# utp20 U3 small nucleolar RNA-associated protein 20 in Schizosaccharomyces pombe

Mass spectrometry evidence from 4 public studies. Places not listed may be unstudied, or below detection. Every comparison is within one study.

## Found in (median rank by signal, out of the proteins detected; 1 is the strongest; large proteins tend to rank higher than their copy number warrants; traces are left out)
- cultured cells [#970 of 3000 (2 studies, 970 to 980)]

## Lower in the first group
- thiamine (4 h, slp1 repression) vs 0 h, in fission yeast p41-nmt1:slp1 cells grown in EMM: 1.8x (n=4)
- thiamine (5 h, slp1 repression) vs 0 h, in fission yeast p41-nmt1:slp1 cells grown in EMM: 2x (n=4)
- thiamine (6 h, slp1 repression) vs 0 h, in fission yeast p41-nmt1:slp1 cells grown in EMM: 2.5x (n=4)
- phosphate-free medium for 4 h vs before starvation, in Schizosaccharomyces pombe whole-cell lysates: 1.3x
- phosphate-free medium for 8 h vs before starvation, in Schizosaccharomyces pombe whole-cell lysates: 1.8x
- phosphate-free medium for 12 h vs before starvation, in Schizosaccharomyces pombe whole-cell lysates: 2x
- phosphate-free medium for 24 h vs before starvation, in Schizosaccharomyces pombe whole-cell lysates: 2.6x

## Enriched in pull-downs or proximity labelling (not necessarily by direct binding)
- Epe1-GFP pull-down vs untagged control, in anti-GFP pull-downs from Schizosaccharomyces pombe cells: 4.1x (n=3)